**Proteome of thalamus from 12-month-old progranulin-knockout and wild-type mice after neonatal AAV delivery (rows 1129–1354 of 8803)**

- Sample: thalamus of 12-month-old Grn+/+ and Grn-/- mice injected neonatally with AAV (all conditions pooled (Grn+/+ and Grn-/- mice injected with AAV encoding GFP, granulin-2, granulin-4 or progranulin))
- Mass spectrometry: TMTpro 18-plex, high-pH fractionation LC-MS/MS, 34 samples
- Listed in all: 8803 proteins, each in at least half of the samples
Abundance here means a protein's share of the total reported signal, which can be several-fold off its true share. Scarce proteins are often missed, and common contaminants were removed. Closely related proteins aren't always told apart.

Elavl2 [B1AXZ5]: 220 ppm; Ptk2 [K7Q751]: 220 ppm; Bpnt1 [A0A1B0GRV0]: 220 ppm; Ndrg4 [Q8BTG7]: 220 ppm; Acan [Q61282]: 220 ppm; Elmo1 [Q8BPU7]: 220 ppm; Ubxn6 [Q99PL6]: 220 ppm; Ccar2 [Q8VDP4]: 220 ppm; Pcp4 [P63054]: 220 ppm; Rab35 [Q6PHN9]: 220 ppm; Gnl1 [P36916]: 220 ppm; Fnbp1 [A2AQ44]: 220 ppm; Cpne9 [A0A0R4J0J1]: 220 ppm; Acot11 [Q8VHQ9]: 220 ppm; Cox7a2 [P48771]: 220 ppm; Eml1 [Q05BC3]: 220 ppm; Omg [Q63912]: 220 ppm; Picalm [Q570Z8]: 220 ppm; Erlin2 [Q8BFZ9]: 220 ppm; Nedd4l [A0A494B9F0]: 220 ppm; Cdh2 [Q3UIC2]: 220 ppm; Lrrc47 [Q505F5]: 220 ppm; Agk [Q9ESW4]: 220 ppm; Lgi3 [Q3V1R3]: 220 ppm; Ap2s1 [P62743]: 220 ppm; Vgf [Q0VGU4]: 220 ppm; Scai [Q8C8N2]: 220 ppm; Fech [P22315]: 220 ppm.
Alcam [E9Q3Q6]: 220 ppm; Wdr48 [Q8BH57]: 220 ppm; Pdk3 [Q922H2]: 220 ppm; Rps18 [P62270]: 220 ppm; Exoc4 [O35382]: 220 ppm; Pex5l [F8SLP5]: 220 ppm; Rps15a [P62245]: 210 ppm; Rhog [P84096]: 210 ppm; Ran [Q3ULW0]: 210 ppm; Spr [Q91XH5]: 210 ppm; Ylpm1 [D3YWX2]: 210 ppm; Mpp2 [Q9WV34]: 210 ppm; Tst [P52196]: 210 ppm; Wnk1 [P83741]: 210 ppm; Mat2a [Q3THS6]: 210 ppm; Sae1 [Q9R1T2]: 210 ppm; Plcg1 [A2A4A6]: 210 ppm; Sparcl1 [Q3TYD5]: 210 ppm; Braf [P28028]: 210 ppm; Cdk5 [P49615]: 210 ppm; Mtarc2 [Q922Q1]: 210 ppm; Camk4 [Q8BGR3]: 210 ppm; Ablim2 [E9Q4K0]: 210 ppm; Adgrl1 [H7BX15]: 210 ppm; Ndufs7 [Q9DC70]: 210 ppm; Klc2 [D3YXZ3]: 210 ppm; Plcl2 [Q8K394]: 210 ppm; Mtdh [Q80WJ7]: 210 ppm.
Nfs1 [Q9Z1J3]: 210 ppm; Sfxn5 [Q925N0]: 210 ppm; Hepacam [Q640R3]: 210 ppm; Gdap1 [O88741]: 210 ppm; Dnpep [Q8CAJ7]: 210 ppm; Nckipsd [Q9ESJ4]: 210 ppm; Uba2 [Q9Z1F9]: 210 ppm; Trap1 [Q3UPJ8]: 210 ppm; Efr3b [Q6ZQ18]: 210 ppm; Rpl7a [P12970]: 210 ppm; Pde1a [Q61481]: 210 ppm; Rida [P52760]: 210 ppm; Thrap3 [Q569Z6]: 210 ppm; Arpc5l [Q9D898]: 210 ppm; Ddt [O35215]: 210 ppm; Plpbp [Q9Z2Y8]: 210 ppm; Atp6v1f [Q9D1K2]: 210 ppm; Arhgap32 [Q811P8]: 210 ppm; Fus [P56959]: 210 ppm; Osbpl8 [B9EJ86]: 210 ppm; Rplp0 [P14869]: 210 ppm; Tfrc [Q62351]: 210 ppm; Ndufs5 [Q99LY9]: 210 ppm; Rpl5 [P47962]: 210 ppm; Asns [Q61024]: 210 ppm; Mapk10 [Q80W82]: 210 ppm; Chgb [P16014]: 210 ppm; Pdp1 [A2AJQ0]: 210 ppm.
Arhgap26 [E9QAQ3]: 210 ppm; Sccpdh [Q8R127]: 210 ppm; Grm5 [Q3UVX5]: 210 ppm; Psmd6 [Q99JI4]: 210 ppm; Bzw1 [A0A087WQS2]: 210 ppm; Txnrd1 [Q9JMH6]: 210 ppm; Apoa1 [Q00623]: 210 ppm; Pnp [Q543K9]: 210 ppm; Uba6 [Q8C7R4]: 210 ppm; Dlgap1 [Q9D415]: 210 ppm; Psmb7 [Q5D098]: 210 ppm; Vps53 [Q3UDN2]: 210 ppm; Hmox2 [Q3U6W4]: 210 ppm; Kif3b [Q80U27]: 210 ppm; Mcu [Q3UMR5]: 210 ppm; Rptor [A4FUW1]: 210 ppm; Vat1 [Q5RKP0]: 210 ppm; Gfm1 [Q8K0D5]: 210 ppm; Pcyt2 [A2ABY3]: 210 ppm; Pgm3 [Q3TFH8]: 210 ppm; Negr1 [A0A4W9]: 210 ppm; Srsf3 [P84104]: 210 ppm; Luzp1 [Q8R4U7]: 210 ppm; Uqcrh [P99028]: 210 ppm; Gaa [P70699]: 210 ppm; Strn [O55106]: 210 ppm; Fermt2 [Q8CIB5]: 210 ppm; Drg2 [Q9QXB9]: 200 ppm.
Ppm1e [Q80TL0]: 200 ppm; Pam [F8VQA4]: 200 ppm; Birc6 [A0A1S6GWH6]: 200 ppm; Exoc2 [Q9D4H1]: 200 ppm; Scp2 [P32020]: 200 ppm; Arhgap21 [B2RWX1]: 200 ppm; Acyp1 [E9QJT5]: 200 ppm; Thnsl1 [Q8BH55]: 200 ppm; Kcnma1 [E3VRY9]: 200 ppm; Wdr44 [Q6NVE8]: 200 ppm; Eif2s1 [Q6ZWX6]: 200 ppm; Exoc1 [Q6P1Y9]: 200 ppm; Ndufa12 [Q7TMF3]: 200 ppm; Dlgap4 [B1AZP2]: 200 ppm; Eif4g2 [A0JNY7]: 200 ppm; Csnk2a1 [Q60737]: 200 ppm; Prxl2a [Q9CYH2]: 200 ppm; Tnc [Q148T4]: 200 ppm; Hcn2 [C9K0Z8]: 200 ppm; Ap3m2 [Q8R2R9]: 200 ppm; Rala [P63321]: 200 ppm; Bcap31 [Q61335]: 200 ppm; Ppm1h [Q3UYC0]: 200 ppm; Pdxp [P60487]: 200 ppm; Rhot1 [Q8BG51]: 200 ppm; Epn1 [Q80VP1]: 200 ppm; Rpn2 [A2ACG7]: 200 ppm; Tollip [Q9QZ06]: 200 ppm.
Exoc5 [Q3TPX4]: 200 ppm; Inpp5a [Q7TNC9]: 200 ppm; Rps7 [P62082]: 200 ppm; Timm10 [P62073]: 200 ppm; Cyld [Z4YJJ5]: 200 ppm; Atg2b [Q80XK6]: 200 ppm; Trim3 [Q3TDT0]: 200 ppm; Rps13 [P62301]: 200 ppm; Cyp46a1 [Q9WVK8]: 200 ppm; Baiap3 [Q80TT2]: 200 ppm; Mia3 [Q8BI84]: 200 ppm; Gstk1 [Q9DCM2]: 200 ppm; Tenm4 [Q3UHK6]: 200 ppm; Sfxn1 [Q99JR1]: 200 ppm; Mobp [Q9D2P8]: 200 ppm; Exoc8 [Q6PGF7]: 200 ppm; Ptprs [B0V2N1]: 200 ppm; Mpp1 [P70290]: 200 ppm; Slc6a17 [A0A0R4J087]: 200 ppm; Brsk2 [Q69Z98]: 200 ppm; Septin2 [P42208]: 200 ppm; Rasgrf2 [P70392]: 200 ppm; Hdgf [P51859]: 200 ppm; Fahd2a [Q3TC72]: 200 ppm; Ctsb [P10605]: 200 ppm; Dhx15 [O35286]: 200 ppm; Abcb7 [Q61102]: 200 ppm; Rab5b [P61021]: 200 ppm.
Tnpo2 [Q99LG2]: 200 ppm; Arhgef12 [F8VQN6]: 200 ppm; Atp5k [Q5EBI8]: 200 ppm; Arcn1 [Q5XJY5]: 200 ppm; Safb [D3YXK2]: 200 ppm; Anp32a [O35381]: 200 ppm; Stam [P70297]: 200 ppm; Crocc [Q8CJ40]: 190 ppm; Prrt3 [A0A0N4SVB5]: 190 ppm; FAM120A [Q6A0A9]: 190 ppm; Dnajc13 [D4AFX7]: 190 ppm; Gsr [P47791]: 190 ppm; Cacna1a [Q3UHN4]: 190 ppm; Adcy5 [P84309]: 190 ppm; Rnf214 [Q8BFU3]: 190 ppm; Blvra [Q9CY64]: 190 ppm; Slc25a1 [Q8JZU2]: 190 ppm; Fryl [F8VQ05]: 190 ppm; Aldh4a1 [Q8CHT0]: 190 ppm; Numbl [O08919]: 190 ppm; Pdia6 [Q3TML0]: 190 ppm; Phyhip [Q8K0S0]: 190 ppm; Nucb1 [Q02819]: 190 ppm; Clu [Q06890]: 190 ppm; Tbc1d24 [Q3UUG6]: 190 ppm; Hsdl2 [Q2TPA8]: 190 ppm; Map1s [Q8C052]: 190 ppm; Plxnc1 [Q9QZC2]: 190 ppm.
Ctnna1 [P26231]: 190 ppm; Arpc3 [Q9JM76]: 190 ppm; Gtf2i [Q3UHU8]: 190 ppm; Mccc2 [Q3ULD5]: 190 ppm; Asap2 [Q3UH27]: 190 ppm; Arhgap5 [P97393]: 190 ppm; Ocrl [Q6NVF0]: 190 ppm; Scn1a [A2APX8]: 190 ppm; Oplah [Q8K010]: 190 ppm; Snx1 [Q6NZD2]: 190 ppm; Abi1 [Q8CBW3]: 190 ppm; Rps6 [P62754]: 190 ppm; Cdh13 [Q8VDK4]: 190 ppm; Folh1 [O35409]: 190 ppm; Strap [Q9Z1Z2]: 190 ppm; Bcat1 [Q9CXX6]: 190 ppm; Kcnj10 [Q8C7Z5]: 190 ppm; Abcd3 [Q3U645]: 190 ppm; Serpina1d [Q00897]: 190 ppm; Impact [O55091]: 190 ppm; Gpx1 [P11352]: 190 ppm; Sec24c [G3X972]: 190 ppm; Ppp2r5e [Q61151]: 190 ppm; Bcas3 [Q8CCN5]: 190 ppm; Snx5 [Q3TJN6]: 190 ppm; Dtna [Q3UHP1]: 190 ppm; Dynll2 [Q9D0M5]: 190 ppm; Tsc2 [A0A2I3BPP1]: 190 ppm.
Ube2m [P61082]: 190 ppm; Psmd13 [Q9WVJ2]: 190 ppm.